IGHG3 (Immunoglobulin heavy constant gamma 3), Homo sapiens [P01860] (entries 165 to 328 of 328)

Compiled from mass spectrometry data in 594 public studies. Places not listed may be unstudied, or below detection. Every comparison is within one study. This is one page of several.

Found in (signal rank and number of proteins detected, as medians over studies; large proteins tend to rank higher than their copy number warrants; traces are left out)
jejunal mucosa; rank 1100 of 6400 (1 study)
small airway; rank 710 of 2600 (1 study)
brainstem; rank 890 of 4000 (1 study)
dorsolateral prefrontal cortex; rank 750 of 2800 (1 study)
bile duct; rank 740 of 2800 (2 studies, 33 to 1400)
adrenal medulla; rank 700 of 2400 (1 study)
inner limiting membrane; rank 380 of 670 (1 study)
type 1 skeletal muscle fibers; rank 650 of 1900 (1 study)
chorionic villi; rank 510 of 1100 (2 studies, 300 to 730)
small intestine epithelium; rank 460 of 890 (1 study)
frontal cortex; rank 1000 of 4100 (3 studies, 840 to 1300)
skeletal muscle; rank 760 of 2300 (14 studies, middle half 300 to 1200)
olfactory bulb; rank 910 of 3000 (2 studies, 330 to 1500)
skeletal muscle fibers; rank 790 of 2200 (2 studies, 410 to 1200)
esophagus; rank 1100 of 4000 (4 studies, 320 to 1900)
prefrontal cortex; rank 1600 of 8500 (1 study)
Purkinje cells; rank 1100 of 3400 (1 study)
nucleus pulposus; rank 530 of 830 (1 study)
subcutaneous adipose tissue; rank 1200 of 3900 (3 studies, 140 to 3100)
mobilized peripheral blood CD34+ cells; rank 1800 of 8300 (1 study)
meningioma; rank 910 of 2100 (1 study)
rectal cancer; rank 1300 of 4000 (1 study)
pancreas; rank 1000 of 2600 (4 studies, 31 to 1400)
entorhinal cortex; rank 1400 of 4800 (1 study)
leukemic stem/progenitor cells; rank 1900 of 7800 (1 study)
cerebral cortex; rank 1600 of 5500 (5 studies, 1200 to 2400)
myocardium; rank 1200 of 2800 (1 study)
iris; rank 1200 of 2800 (1 study)
placental villi; rank 1300 of 3200 (1 study)
medulloblastoma; rank 2100 of 7700 (2 studies, 1100 to 3000)
white matter; rank 1400 of 3600 (3 studies, 1100 to 1500)
kidney cortex; rank 1400 of 3100 (3 studies, 530 to 2300)
placental villi (Homo sapiens with Zika virus); rank 1400 of 3200 (1 study)
glioblastoma tumor; rank 1400 of 3100 (1 study)
CA1 region of hippocampus; rank 2000 of 5300 (1 study)
platelets; rank 1500 of 3100 (5 studies, 240 to 2400)
cerebellum; rank 1700 of 3800 (3 studies, 560 to 2200)
hippocampus; rank 1900 of 4200 (3 studies, 1000 to 2000)
neutrophils; rank 2100 of 5000 (1 study)
sperm; rank 1700 of 3100 (2 studies, 780 to 2600)
AML cells; rank 2400 of 6000 (1 study)
perirhinal cortex; rank 2200 of 4900 (1 study)
motor cortex; rank 1800 of 3000 (1 study)
retina; rank 2100 of 4100 (2 studies, 890 to 3200)
heart left ventricle; rank 1800 of 3100 (5 studies, 600 to 2700)
esophageal epithelium; rank 1600 of 2500 (1 study)
medulloblastoma tumor; rank 3100 of 8300 (1 study)
vertebra bone marrow; rank 2700 of 5400 (1 study)
hepatocytes; rank 2500 of 4100 (1 study)
peripheral blood AML blasts; rank 2900 of 5500 (1 study)
pelvis bone marrow; rank 3000 of 5500 (1 study)
premotor cortex; rank 2600 of 3700 (1 study)
peripheral blood leukemia cells; rank 3300 of 5600 (3 studies, 2800 to 3600)

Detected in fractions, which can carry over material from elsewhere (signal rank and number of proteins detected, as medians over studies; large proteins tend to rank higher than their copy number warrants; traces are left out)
leukocyte- and platelet-rich fibrin, culture medium; rank 13 of 900 (1 study)
cerebrospinal fluid, bead-enriched fraction; rank 24 of 880 (1 study)
ascites, soluble fraction; rank 19 of 380 (1 study)
pericardial fluid, depleted of abundant proteins; rank 22 of 380 (1 study)
blood plasma, bead-enriched proteins; rank 18 of 240 (1 study)
blood plasma, extracellular vesicles; rank 32 of 690 (16 studies, middle half 18 to 50)
amniotic fluid, extracellular vesicles; rank 72 of 3400 (2 studies, 44 to 99)
blood serum, pH 3 aqueous phase fraction; rank 14 of 130 (1 study)
blood serum, pH 3 detergent phase fraction; rank 15 of 140 (1 study)
blood serum, pH 7 detergent phase fraction; rank 18 of 170 (1 study)
salivary pellicle, 3-min pellicle; rank 27 of 350 (1 study)
liver, RIPA-soluble fraction; rank 69 of 2200 (1 study)
urine, extracellular vesicles; rank 64 of 1700 (7 studies, 1 to 360)
platelet-rich fibrin bioink secretome, secretome; rank 18 of 130 (1 study)
blood serum, pH 7 aqueous phase fraction; rank 22 of 170 (1 study)
cerebrospinal fluid, extracellular vesicles; rank 44 of 680 (2 studies, 17 to 72)
musculoskeletal amyloidoma, Congo red-positive regions; rank 30 of 260 (1 study)
blood serum, extracellular vesicles (Homo sapiens with Mycobacterium tuberculosis); rank 38 of 390 (1 study)
platelets, secretome; rank 85 of 1900 (1 study)
skin, cellular extract; rank 82 of 1500 (1 study)
blood serum, pH 11 detergent phase fraction; rank 27 of 160 (1 study)
blood serum, extracellular vesicles; rank 54 of 580 (2 studies, 44 to 63)
kidney machine perfusate, depleted of abundant proteins; rank 57 of 600 (1 study)
palmar fascia, decellularized extracellular matrix; rank 49 of 430 (1 study)
blood serum, depleted of abundant proteins; rank 49 of 420 (9 studies, middle half 48 to 80)
ascites, depleted of abundant proteins; rank 50 of 420 (1 study)
hemodialysis filter membrane eluate, eluate; rank 87 of 1000 (1 study)
blood plasma, depleted of abundant proteins; rank 62 of 520 (24 studies, middle half 40 to 110)
atherosclerotic plaque, culture medium; rank 60 of 470 (1 study)
blood plasma, extracellular vesicles (Homo sapiens with Mycobacterium tuberculosis); rank 36 of 140 (1 study)
bone marrow, extracellular vesicles; rank 94 of 950 (1 study)
breast adipose tissue, extracellular vesicles; rank 160 of 2300 (1 study)
blood serum, pH 11 aqueous phase fraction; rank 46 of 180 (1 study)
aorta, anion exchange late peak; rank 120 of 1200 (1 study)
aorta, heparin cation exchange peak; rank 150 of 1900 (1 study)
liver, RIPA-insoluble fraction; rank 140 of 1600 (1 study)
blood plasma, perchloric acid-soluble fraction; rank 98 of 660 (1 study)
blood plasma, extracellular vesicles (Homo sapiens with Leishmania infantum); rank 67 of 300 (1 study)
aorta, whole extract; rank 140 of 1200 (1 study)
aqueous humor, depleted of abundant proteins; rank 110 of 530 (1 study)
endometrial tumor, extracellular vesicles; rank 150 of 900 (1 study)
saliva, extracellular vesicles; rank 150 of 900 (2 studies, 120 to 180)
placenta, culture medium; rank 99 of 360 (1 study)
bronchoalveolar lavage fluid, depleted of abundant proteins; rank 180 of 1200 (2 studies, 96 to 260)
wound fluid, peptide fraction (<30 kDa filtrate); rank 160 of 840 (1 study)
ascites, extracellular vesicles; rank 220 of 1600 (2 studies, 53 to 390)
adipocytes, extracellular vesicles; rank 180 of 920 (1 study)
aorta, anion exchange early peak; rank 210 of 1200 (1 study)
lung, extracellular vesicles; rank 270 of 1800 (1 study)
breast, extracellular matrix; rank 160 of 540 (1 study)
frontal cortex, sarkosyl-insoluble fraction; rank 340 of 2100 (1 study)
aortic valve, core matrisome extract; rank 220 of 740 (1 study)
white matter, extracellular vesicles; rank 600 of 3500 (1 study)
angular gyrus, sarkosyl-insoluble fraction; rank 760 of 4000 (1 study)
retina, lysis buffer extract; rank 880 of 4400 (1 study)
cerebral cortex, synaptoneurosomes; rank 1100 of 5400 (1 study)
liver, low-speed pellet; rank 930 of 3600 (1 study)
liver, microsomes; rank 1000 of 3800 (1 study)
brain white matter, myelin; rank 1300 of 4600 (1 study)

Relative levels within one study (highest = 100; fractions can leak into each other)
Kupffer cells 100
white adipose tissue 100, stromal vascular fraction 20
fractions of blood plasma: extracellular vesicles 100, whole 80, depleted of abundant proteins 1
gastric tumor stroma 100, gastric tumor tissue immune cells 25, gastric tumor tissue 15
blood plasma 100, dermal interstitial fluid 87, red blood cells 1
fractions of aorta: heparin cation exchange peak 100, anion exchange late peak 58, whole extract 48

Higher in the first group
ascending colon biopsies from pediatric patients; ulcerative colitis affected area vs control: 2.4x (n=30)
purified blood neutrophil granulocytes from humans; chronic granulomatous disease vs healthy: 1.6x (n=5)
blood plasma of adult humans depleted of 14 abundant proteins; dilated cardiomyopathy vs healthy controls: quantified only in DCM (n=25)
left ventricular myocardium of adult women; non-peripartum cardiomyopathy vs healthy donors: 2x (n=4)
infrarenal abdominal aorta tissue from human adults; aneurysm tissue without thrombus vs control aorta: 2.8x (n=5)
formalin-fixed paraffin-embedded liver tissue from patients with hepatocellular carcinoma; lymphocyte-rich hepatocellular carcinoma vs adjacent normal tissue: 2.4x (n=13)
RIPA-soluble protein fraction of human liver tissue; severe alcohol-related hepatitis vs healthy liver: 1.8x (n=11)
formalin-fixed paraffin-embedded pancreas tissue from people; pancreatic ductal adenocarcinoma vs normal: 2.5x (n=9)
sputum of adults and adolescents; primary ciliary dyskinesia vs cystic fibrosis before therapy: 2x (n=29)
formalin-fixed paraffin-embedded testis biopsies from men with azoospermia; Sertoli cell only syndrome vs obstructive azoospermia with normal spermatogenesis: 24x (n=9)
urine of adult people; CKD stage 3 vs healthy controls: 6.7x (n=6)
urine of adult people; CKD stage 5 vs healthy controls: 16x (n=6)
urine of adult people; CKD stage 5 vs CKD stage 1: 8x (n=9)
urine of people in living kidney transplantation; recipients 4 weeks after transplantation vs donors before transplantation: 6.2x (n=23)
urine of people in living kidney transplantation; recipients 1 year after transplantation vs donors before transplantation: 4.4x (n=4)
tissue-engineered human veins; reconditioning with whole blood vs decellularized: 4.9x (n=15)
laser-microdissected formalin-fixed post-mortem human brain tissue; MS chronic inactive lesion vs control white matter: 4.4x (n=3)

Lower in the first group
adrenal gland tissue from children; adrenocortical tumour vs normal adrenal tissue: 1.6x (n=32)
large extracellular vesicles isolated from blood plasma of healthy adults; 7 days storage vs immediate processing, citrate tube: 8.1x (n=3)
circulating extracellular vesicles from blood plasma of preterm neonates vs circulating extracellular vesicles from blood plasma of term neonates; preterm vs term birth, on day 1 of life: 1.7x (n=5)
low molecular weight protein fraction of human serum; gastric carcinoma after surgery vs healthy controls: 2.2x (n=13)
serum from human adults; ventilator-associated pneumonia vs healthy controls: 2.2x (n=4)
colon tissue of patients with metastatic colorectal cancer; primary colorectal carcinoma vs normal adjacent mucosa: 2.5x (n=4)
fresh-frozen tumour tissue from patients with liver or bile duct cancers; hepatocellular carcinoma vs intrahepatic cholangiocarcinoma on normal liver: 3.7x (n=6)
immune cell-depleted cell pellets (tumor, hepatocyte and stromal cells) from liver tissue of patients with hepatocellular carcinoma; hepatocellular carcinoma tumor vs adjacent non-tumorous liver: 2x (n=29)
skin tape strips from adults with moderate-to-severe atopic dermatitis, abrocitinib arm; abrocitinib 4 weeks vs before treatment, lesional skin: 2.4x (n=11)
formalin-fixed paraffin-embedded soft tissue sarcoma tumours from patients; leiomyosarcoma vs undifferentiated pleomorphic sarcoma: 1.6x (n=10)

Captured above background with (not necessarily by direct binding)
pooled human plasma affinity-enriched on Strep-Tactin resin with a tagged bait; streptolysin O pull-down vs GFP pull-down: 5x (n=3, technical repeats)
pooled human plasma affinity-enriched on Strep-Tactin resin with a tagged bait; streptolysin O pull-down vs GFP pull-down, 10% plasma: 10x (n=3, technical repeats)
pooled human plasma affinity-enriched on Strep-Tactin resin with a tagged bait; streptolysin O pull-down vs GFP pull-down, 50% plasma: 6.9x (n=3, technical repeats)
pooled human plasma affinity-enriched on Strep-Tactin resin with a tagged bait; streptolysin O pull-down vs GFP pull-down, undiluted plasma: 5.2x (n=3, technical repeats)
Strep-Tactin pull-downs from pooled human blood plasma; streptolysin O pull-down vs GFP alone, undiluted plasma: 5.2x (n=3, technical repeats)
Strep-Tactin pull-downs from pooled human blood plasma; C5a peptidase pull-down vs GFP alone, undiluted plasma: 10x (n=3, technical repeats)
Strep-Tactin pull-downs from pooled human blood plasma; streptolysin O pull-down vs GFP alone, plasma diluted to 50%: 5.1x (n=3, technical repeats)
Strep-Tactin pull-downs from pooled human blood plasma; C5a peptidase pull-down vs GFP alone, plasma diluted to 50%: 8.5x (n=3, technical repeats)
Strep-Tactin pull-downs from pooled human saliva; C5a peptidase pull-down vs GFP alone: 3.5x (n=3, technical repeats)

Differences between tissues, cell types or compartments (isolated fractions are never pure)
Homo sapiens extracellular vesicles; adipocyte-fraction EVs vs stromal vascular fraction EVs: 2.1x higher (n=11)
guanidine-HCl extracts of thoracic aortic aneurysm tissue from patients; anion exchange early peak vs protein extract: 1.6x lower (n=3)
guanidine-HCl extracts of thoracic aortic aneurysm tissue from patients; anion exchange late peak vs early peak: 1.9x higher (n=3)
guanidine-HCl extracts of thoracic aortic aneurysm tissue from patients; heparin cation exchange peak vs protein extract: 2x higher (n=4)
Homo sapiens ascites; EV-rich SEC fraction vs bulk protein SEC fraction: 11x lower (n=12)
extracellular vesicles isolated by density gradient from postmortem brain tissue of individuals with Alzheimer's disease; density fraction 4 (endo-lysosomal-enriched EVs) vs fraction 1 (plasma membrane-enriched EVs): 2x lower (n=8)
Homo sapiens; tumor cell regions vs cancer-associated fibroblast regions: 6.7x lower (n=3)
Homo sapiens; stroma vs tumor epithelium: 6.8x higher (n=15)
Homo sapiens; red blood cells vs dermal interstitial fluid: 190x lower (n=5)
Homo sapiens; whole adipose tissue vs stromal vascular fraction: 5.3x higher (n=7)